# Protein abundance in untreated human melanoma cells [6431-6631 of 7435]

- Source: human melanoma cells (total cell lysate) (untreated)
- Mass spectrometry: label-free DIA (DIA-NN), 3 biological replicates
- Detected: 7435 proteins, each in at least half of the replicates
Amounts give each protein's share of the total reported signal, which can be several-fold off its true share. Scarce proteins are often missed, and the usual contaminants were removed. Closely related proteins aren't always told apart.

rank	gene	share (ppm)
6431	NCKAP5L	3.6
6432	ZNF589	3.6
6433	IL13RA1	3.5
6434	MXRA7	3.5
6435	NFXL1	3.5
6436	ATP9A	3.5
6437	LIFR	3.5
6438	REP15	3.5
6439	ABCC4	3.5
6440	FZR1	3.5
6441	RCHY1	3.5
6442	KCTD3	3.5
6443	DCAF10	3.5
6444	GANC	3.5
6445	LRRC8D	3.5
6446	TYW1	3.5
6447	RTN2	3.5
6448	PTPN14	3.5
6449	ZNF268	3.5
6450	PLCD1	3.5
6451	KANSL3	3.5
6452	CLASRP	3.5
6453	SLC38A10	3.5
6454	NAV1	3.5
6455	SENP1	3.5
6456	PKNOX2	3.5
6457	SPATS2L	3.5
6458	MRPL4	3.5
6459	AEBP1	3.5
6460	MKRN1	3.5
6461	PIP5K1C	3.5
6462	WDR62	3.5
6463	CPEB4	3.5
6464	THEM4	3.4
6465	C15orf39	3.4
6466	GABARAPL1	3.4
6467	CHST14	3.4
6468	FOXP4	3.4
6469	SCAP	3.4
6470	NPHP3	3.4
6471	METTL15	3.4
6472	INO80C	3.4
6473	PXMP4	3.4
6474	REL	3.4
6475	TSPAN31	3.4
6476	ESCO1	3.4
6477	NEXN	3.4
6478	KIF20B	3.4
6479	PHETA1	3.4
6480	SKA1	3.4
6481	RFTN1	3.4
6482	IFT56	3.4
6483	LDHC	3.4
6484	BMS1	3.4
6485	CCDC14	3.4
6486	ATP12A	3.4
6487	HAUS7	3.4
6488	MLX	3.4
6489	SNX25	3.4
6490	CHCHD7	3.4
6491	ASAP2	3.4
6492	MED22	3.3
6493	INPP5B	3.3
6494	COL5A2	3.3
6495	LMBRD2	3.3
6496	COQ5	3.3
6497	DHRSX	3.3
6498	SLC9A1	3.3
6499	XRCC3	3.3
6500	KREMEN1	3.3
6501	RAB3IL1	3.3
6502	MERTK	3.3
6503	RAD51	3.3
6504	MIB2	3.3
6505	MROH1	3.3
6506	TRIM24	3.3
6507	ZNF512B	3.3
6508	SRPX	3.3
6509	CPT1A	3.3
6510	BAZ2A	3.3
6511	GLRX2	3.3
6512	CERS4	3.3
6513	MRPS14	3.3
6514	MBTD1	3.3
6515	HDAC4	3.3
6516	CFH	3.3
6517	DNAJC6	3.3
6518	MRM3	3.3
6519	ARHGAP32	3.3
6520	ROR1	3.3
6521	ZHX2	3.3
6522	FAM234A	3.3
6523	WWP1	3.3
6524	DDX28	3.2
6525	BAMBI	3.2
6526	LNX2	3.2
6527	PIGG	3.2
6528	MRPL32	3.2
6529	CMTM4	3.2
6530	CRYBG3	3.2
6531	PCGF2	3.2
6532	SARAF	3.2
6533	IKBKE	3.2
6534	ISCA1	3.2
6535	ZNF629	3.2
6536	ANKRD45	3.2
6537	TMEM50A	3.2
6538	ESCO2	3.2
6539	RHOQ	3.2
6540	POLE	3.2
6541	IRF2	3.2
6542	COP1	3.2
6543	AXL	3.2
6544	ENTPD5	3.2
6545	PCGF5	3.2
6546	TMEM147	3.2
6547	MCRIP2	3.2
6548	VRK3	3.2
6549	ADIPOR1	3.2
6550	FOXJ2	3.2
6551	RASSF7	3.2
6552	CLEC11A	3.2
6553	CDPF1	3.2
6554	NCOA7	3.2
6555	KLF16	3.2
6556	LSM14B	3.2
6557	TBC1D22B	3.2
6558	NEU3	3.2
6559	AZI2	3.2
6560	ATP11B	3.2
6561	NFRKB	3.1
6562	GCA	3.1
6563	STXBP2	3.1
6564	BMI1	3.1
6565	SNRK	3.1
6566	POGZ	3.1
6567	IFT88	3.1
6568	NFX1	3.1
6569	HCCS	3.1
6570	MNT	3.1
6571	SPAG5	3.1
6572	IFNGR1	3.1
6573	JAGN1	3.1
6574	ANKRD31	3.1
6575	NSG1	3.1
6576	CHD7	3.1
6577	SIX5	3.1
6578	IFI44	3.1
6579	C1orf43	3.1
6580	TNK2	3.1
6581	ARL14EP	3.1
6582	MRPL30	3.1
6583	FEM1B	3.1
6584	PTOV1	3.1
6585	PDCD7	3.1
6586	COQ3	3.1
6587	TRIM41	3.1
6588	PLEKHA8	3.1
6589	ODC1	3
6590	TEX2	3
6591	GLE1	3
6592	SERPINB7	3
6593	SDC3	3
6594	SPEN	3
6595	SMC5	3
6596	ZNF451	3
6597	DNAJB9	3
6598	MIF4GD	3
6599	BRCA2	3
6600	INSR	3
6601	TFB1M	3
6602	SLC16A7	3
6603	DENND4A	3
6604	BMPR1A	3
6605	GPRIN1	3
6606	ENTR1	3
6607	MTG2	3
6608	BRSK1	3
6609	MFF	3
6610	RBM38	3
6611	PISD	3
6612	TTK	3
6613	MEX3A	3
6614	INO80B	3
6615	DTL	3
6616	MBIP	3
6617	KLHL9	3
6618	CTC1	3
6619	BTN3A2	2.9
6620	APOO	2.9
6621	RNF19A	2.9
6622	ZNF668	2.9
6623	C1GALT1C1	2.9
6624	RECQL4	2.9
6625	MTUS1	2.9
6626	CDH19	2.9
6627	CKAP2	2.9
6628	ZMAT2	2.9
6629	SULF1	2.9
6630	MBTPS2	2.9
6631	DNTTIP2	2.9